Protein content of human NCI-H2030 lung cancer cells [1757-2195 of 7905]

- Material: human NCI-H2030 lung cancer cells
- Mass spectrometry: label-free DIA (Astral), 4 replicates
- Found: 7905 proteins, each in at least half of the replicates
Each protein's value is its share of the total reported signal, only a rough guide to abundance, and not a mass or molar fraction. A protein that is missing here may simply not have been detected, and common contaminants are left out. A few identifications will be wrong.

RAD50: 80 ppm; APOL2: 80 ppm; UBR5: 80 ppm; SNW1: 80 ppm; FKBP11: 80 ppm; CD2AP: 79 ppm; PPCS: 79 ppm; ZNF622: 79 ppm; RAB1B/RAB1C: 79 ppm; ACIN1: 79 ppm; CDC73: 79 ppm; USP39: 79 ppm; DHCR7: 79 ppm; IGBP1: 79 ppm; CDK5: 79 ppm; SRI: 79 ppm; MOV10: 79 ppm; CORO1A: 79 ppm; FKBP15: 79 ppm; MRPL57: 79 ppm; MAP2: 79 ppm; NFU1: 79 ppm; HEBP1: 79 ppm; MEAK7: 78 ppm; WDR18: 78 ppm.
UTP15: 78 ppm; EXOSC7: 78 ppm; CUL3: 78 ppm; CTNNBL1: 78 ppm; MRPS18A: 78 ppm; SQSTM1: 78 ppm; DHTKD1: 78 ppm; ACOT9: 78 ppm; ILK: 78 ppm; RAB21: 78 ppm; NAA15: 78 ppm; SUCLA2: 78 ppm; GRSF1: 78 ppm; RAB27A: 78 ppm; CAB39: 77 ppm; PLRG1: 77 ppm; LSM2: 77 ppm; PTGES2: 77 ppm; CDC123: 77 ppm; UTP3: 77 ppm; POLR2L: 77 ppm; LIG1: 77 ppm; NOPCHAP1: 77 ppm; GCSH: 77 ppm; NUDT3: 77 ppm.
NUP50: 77 ppm; NDUFB3: 77 ppm; ABCB7: 77 ppm; PARP4: 77 ppm; TBL2: 77 ppm; GPS1: 76 ppm; FAM136A: 76 ppm; PITRM1: 76 ppm; SYNM: 76 ppm; TOR1AIP2: 76 ppm; PWP1: 76 ppm; CDC23: 76 ppm; ATP6V1G1: 76 ppm; ERG28: 76 ppm; ERI3: 76 ppm; RFC5: 76 ppm; GHITM: 76 ppm; SMC1A: 76 ppm; WDHD1: 76 ppm; NDUFC2: 76 ppm; ARL2BP: 76 ppm; POLR2K: 76 ppm; HSP90AB4P: 76 ppm; RAB35: 76 ppm; ASCC1: 76 ppm.
DBI: 75 ppm; PNPO: 75 ppm; SNAP23: 75 ppm; MTAP: 75 ppm; UBE2T: 75 ppm; NDUFA2: 75 ppm; CHLSN: 75 ppm; TPM2: 75 ppm; PPP4C: 75 ppm; QNG1: 75 ppm; NKRF: 75 ppm; DCAF11: 75 ppm; NOP10: 75 ppm; NIFK: 75 ppm; TMPO: 75 ppm; PTPN11: 75 ppm; RBMS2: 74 ppm; MRPS26: 74 ppm; ADSS2: 74 ppm; FMNL1: 74 ppm; SRC: 74 ppm; NUDCD3: 74 ppm; WDR82: 74 ppm; RBKS: 74 ppm; DDX52: 74 ppm.
ERLIN2: 74 ppm; TSNAX: 74 ppm; GRWD1: 74 ppm; BID: 74 ppm; CCDC33: 73 ppm, detected in 2 of 4; TMEM97: 73 ppm; SLTM: 73 ppm; PPT1: 73 ppm; UBASH3B: 73 ppm; PAFAH1B2: 73 ppm; C18orf32: 73 ppm; STAMBP: 73 ppm; MRPL27: 73 ppm; NDUFA5: 73 ppm; PAWR: 72 ppm; NUP62: 72 ppm; NCSTN: 72 ppm; OGFOD1: 72 ppm; BMS1: 72 ppm; DIMT1: 72 ppm; POLR2C: 72 ppm; TP53BP1: 72 ppm; USP10: 72 ppm; RPL26L1: 72 ppm; GYS1: 72 ppm.
NDUFAF4: 72 ppm; ABI1: 72 ppm; RTF2: 72 ppm; RBM22: 72 ppm; CCDC47: 72 ppm; USP14: 72 ppm; PLPBP: 72 ppm; CDIPT: 72 ppm; SART3: 72 ppm; KIFBP: 72 ppm; GRK2: 72 ppm; EIF2B1: 72 ppm; PRKCI: 71 ppm; PEX14: 71 ppm; ACAD9: 71 ppm; VPS4B: 71 ppm; ZRANB2: 71 ppm; TOMM22: 71 ppm; OSBP: 71 ppm; TPX2: 71 ppm; BCAP29: 71 ppm; MRPS31: 71 ppm; HIRIP3: 71 ppm; MOB4: 71 ppm; FLII: 71 ppm.
RAP1B/RAP1BL: 71 ppm; SMNDC1: 71 ppm; RBM28: 71 ppm; HP1BP3: 70 ppm; MYL3/MYL1: 70 ppm; RBBP4: 70 ppm; FUBP3: 70 ppm; TRAPPC13: 70 ppm; F11R: 70 ppm; NOL7: 70 ppm; CERS2: 70 ppm; BAZ1B: 70 ppm; NLE1: 70 ppm; HMGCS1: 70 ppm; AP2A2: 70 ppm; SUMF2: 70 ppm; NHERF1: 70 ppm; UBA6: 70 ppm; SNTB2: 70 ppm; NDUFA8: 70 ppm; HTATSF1: 70 ppm; FAF2: 70 ppm; SRA1: 70 ppm; NUP133: 70 ppm; EHD4: 70 ppm.
MRPL16: 70 ppm; MRPL22: 70 ppm; UCHL5: 70 ppm; SLC35F6: 69 ppm; ACOT1: 69 ppm; VPS16: 69 ppm; CKAP5: 69 ppm; POLR1A: 69 ppm; GOLIM4: 69 ppm; SEC11A: 69 ppm; FOXK1: 69 ppm; MRPL19: 69 ppm; NR2C2AP: 69 ppm; TSPAN4: 69 ppm; SLC39A9: 69 ppm; CYP4F11: 69 ppm; MRPS35: 69 ppm; NOSIP: 69 ppm; CCDC25: 69 ppm; RANBP2: 69 ppm; SYNGR2: 69 ppm; CCAR1: 69 ppm; KIF2A: 69 ppm; PNPLA6: 69 ppm; ENOPH1: 69 ppm.
TRMT1: 68 ppm; WDR77: 68 ppm; GMDS: 68 ppm; NUP35: 68 ppm; PTCD3: 68 ppm; GNS: 68 ppm; PIGT: 68 ppm; TRMT112: 68 ppm; TPP2: 68 ppm; GNL3L: 68 ppm; GMPPB: 68 ppm; ZMAT2: 68 ppm; XAB2: 67 ppm; TM9SF2: 67 ppm; ARHGAP12: 67 ppm; NUMB: 67 ppm; CDC45: 67 ppm; PELO: 67 ppm; SPP1: 67 ppm; BUD23: 67 ppm; OPA1: 67 ppm; SEPHS1: 67 ppm; CPSF7: 67 ppm; PURB: 67 ppm; NDUFB11: 67 ppm.
EML2: 67 ppm; ERCC6L: 67 ppm; MMS19: 66 ppm; NDUFV2: 66 ppm; ARGLU1: 66 ppm; RBM12: 66 ppm; SON: 66 ppm; UBE2G2: 66 ppm; WDR46: 66 ppm; DNM1L: 66 ppm; PXN: 66 ppm; YAP1: 66 ppm; PC: 66 ppm; UFL1: 66 ppm; CYP1B1: 66 ppm; SH3BGRL: 66 ppm; NOC4L: 65 ppm; SCAF11: 65 ppm; PUM3: 65 ppm; BLMH: 65 ppm; FAM120A: 65 ppm; COA3: 65 ppm; DDX42: 65 ppm; CSK: 65 ppm; ALKBH5: 65 ppm.
GBF1: 65 ppm; LZIC: 65 ppm; NCOA5: 65 ppm; VMA12: 65 ppm; GTF2F1: 65 ppm; DDX23: 65 ppm; LARP4B: 65 ppm; ACY1: 65 ppm; CD59: 65 ppm; APRT: 65 ppm; CWC15: 65 ppm; SPTLC1: 65 ppm; THOP1: 65 ppm; COPS8: 65 ppm; TXN2: 64 ppm; TBL3: 64 ppm; HEXA: 64 ppm; MRPL14: 64 ppm; ATP6V1H: 64 ppm; DIAPH2: 64 ppm; UBR7: 64 ppm; ITSN1: 64 ppm; MRPL24: 64 ppm; ECPAS: 64 ppm; COX6B1: 64 ppm.
COX7A2: 64 ppm; NAT10: 64 ppm; NDUFB6: 64 ppm; EPB41L2: 64 ppm; EMC7: 64 ppm; SART1: 64 ppm; SMARCB1: 64 ppm; PSMD9: 64 ppm; WDR55: 64 ppm; HUWE1: 64 ppm; SPINT2: 64 ppm; COPG2: 64 ppm; GAPVD1: 64 ppm; AKAP17A: 64 ppm; ZMPSTE24: 64 ppm; PDS5A: 64 ppm; SLK: 64 ppm; NDUFA9: 64 ppm; NUCB1: 64 ppm; BYSL: 63 ppm; ELP3: 63 ppm; ARPC1A: 63 ppm; THUMPD1: 63 ppm; NAPRT: 63 ppm; ELP1: 63 ppm.
DAP3: 63 ppm; IMP4: 63 ppm; PLCH1: 63 ppm; EXOSC6: 63 ppm; SIN3A: 63 ppm; ERLIN1: 63 ppm; ASF1A: 63 ppm; LSM7: 63 ppm; C11orf68: 63 ppm; DYNLRB1: 63 ppm; CRTAP: 63 ppm; ATP6V1C1: 63 ppm; MRPS27: 63 ppm; NUSAP1: 63 ppm; COASY: 63 ppm; IPO11: 63 ppm; NT5C2: 63 ppm; BUD31: 63 ppm; DRG2: 63 ppm; DLGAP5: 63 ppm; SEC23IP: 63 ppm; SERPINB8: 63 ppm; C8orf33: 63 ppm; CYFIP1: 63 ppm; EIF2B2: 62 ppm.
C8orf82: 62 ppm; ATP1B1: 62 ppm; PDE12: 62 ppm; PPP1R10: 62 ppm; GTF2E1: 62 ppm; LCMT1: 62 ppm; MRPL12: 62 ppm; AATF: 62 ppm; NOL10: 62 ppm; SURF6: 62 ppm; SYMPK: 62 ppm; NENF: 62 ppm; HDGFL3: 62 ppm; MAP1S: 62 ppm; TSR1: 62 ppm; PRP4K: 62 ppm; DNAJC2: 62 ppm; CBR3: 62 ppm, detected in 2 of 4; MRPS7: 62 ppm; TAP1: 62 ppm; CDC42BPB: 62 ppm; ACSL4: 62 ppm; SOAT1: 62 ppm; CAP2: 62 ppm; GNAI2: 61 ppm.
AHR: 61 ppm; GSTT1: 61 ppm; KATNB1: 61 ppm; HNRNPLL: 61 ppm; EPHX1: 61 ppm; TAX1BP3: 61 ppm; AP3M1: 61 ppm; RANBP3: 61 ppm; JPT2: 61 ppm; HLA-B: 61 ppm; FLOT1: 61 ppm; DNAJC19: 61 ppm; SUPT4H1: 61 ppm; NASP: 61 ppm; MYH14: 61 ppm; OGDH: 61 ppm; TACO1: 61 ppm; TIA1: 61 ppm; RAB6A: 60 ppm; GTPBP3: 60 ppm; MCUR1: 60 ppm; ZC3H14: 60 ppm; SLC35A1: 60 ppm, detected in 3 of 4; BCAR1: 60 ppm; PEX3: 60 ppm.
ADNP: 60 ppm; IRGQ: 60 ppm; SDF4: 60 ppm; GPATCH4: 60 ppm; TMA16: 60 ppm; LAMC1: 60 ppm; MRPL44: 60 ppm; EIF4A2: 60 ppm; PTRH2: 59 ppm; TM9SF3: 59 ppm; SPART: 59 ppm; ABCF3: 59 ppm; OGFR: 59 ppm; LEMD2: 59 ppm; MRI1: 59 ppm; SLC4A1AP: 59 ppm; NSDHL: 59 ppm; CPSF1: 59 ppm; EXOSC2: 59 ppm; MID1: 59 ppm; AK6: 59 ppm; PELP1: 59 ppm; PRKAG1: 59 ppm; CNPY4: 59 ppm; LSR: 59 ppm.
NEK9: 59 ppm; PCYT1A: 59 ppm; WDR5: 59 ppm; TJP1: 59 ppm; AFDN: 59 ppm; PPP1R12A: 58 ppm; ITGA3: 58 ppm; GRN: 58 ppm; RBBP6: 58 ppm; ERBIN: 58 ppm; CD47: 58 ppm; OXCT1: 58 ppm; CLPP: 58 ppm; CDK2: 58 ppm; PYCR3: 58 ppm; LSG1: 58 ppm; SACM1L: 58 ppm; ARMC6: 58 ppm; SMYD5: 58 ppm; ORC6: 58 ppm; NUP37: 58 ppm; PGRMC2: 58 ppm; THG1L: 58 ppm; EXOSC9: 58 ppm; NME4: 58 ppm.
MTX1: 58 ppm; MRPL49: 58 ppm; YTHDC1: 58 ppm; DERL1: 58 ppm; MFAP1: 58 ppm; STXBP2: 58 ppm; SMARCC2: 58 ppm; RAI14: 58 ppm; ZW10: 58 ppm; TUBB2A/TUBB2B: 57 ppm; MRPL38: 57 ppm; PVR: 57 ppm; CCDC137: 57 ppm; SNRPF: 57 ppm.